## WASH complex subunit 2C (Washc2c), Rattus norvegicus

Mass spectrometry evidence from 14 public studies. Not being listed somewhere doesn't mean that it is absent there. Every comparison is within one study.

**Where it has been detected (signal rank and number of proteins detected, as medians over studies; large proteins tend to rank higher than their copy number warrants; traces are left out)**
INS-1 cells — #1400 of 5000 (1 study)
nucleus accumbens — #2000 of 5900 (2 studies, 1500 to 2500)
PC12 cells — #1800 of 3900 (1 study)
heart — #2400 of 6700 (1 study)
Sertoli cells — #2000 of 4400 (1 study)
left atrium — #2300 of 5600 (1 study)
medial prefrontal cortex — #2100 of 4500 (1 study)
right atrium — #2400 of 5700 (1 study)
trigeminal ganglion — #2400 of 4800 (1 study)
heart left ventricle — #2100 of 3300 (1 study)
left ventricle — #2800 of 5400 (1 study)
atrial cardiomyocytes — #2600 of 4400 (1 study)
bone marrow mesenchymal stromal cells — #3500 of 7300 (1 study)
right ventricle — #3000 of 5300 (1 study)
lung — #3000 of 5100 (1 study)
submandibular gland — #3300 of 4700 (1 study)
cultured neuronal cells — #4300 of 6300 (1 study)

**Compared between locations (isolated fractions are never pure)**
left atrium vs left ventricle — heart tissue of rats — 1.5x higher (n=3)
right atrium vs right ventricle — heart tissue of rats — 1.8x higher (n=3)